# TG 16:1_16:2_18:1

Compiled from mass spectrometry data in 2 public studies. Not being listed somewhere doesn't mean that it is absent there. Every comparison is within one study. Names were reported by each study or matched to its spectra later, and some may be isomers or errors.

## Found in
blood plasma (Homo sapiens) | 1 study
lung (Mus musculus) | 1 study
lung (Mus musculus with Mycobacterium tuberculosis) | 1 study

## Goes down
lung of adult female BALB/c mice; 12 weeks after Mycobacterium tuberculosis infection vs uninfected: 2.3x (n=5)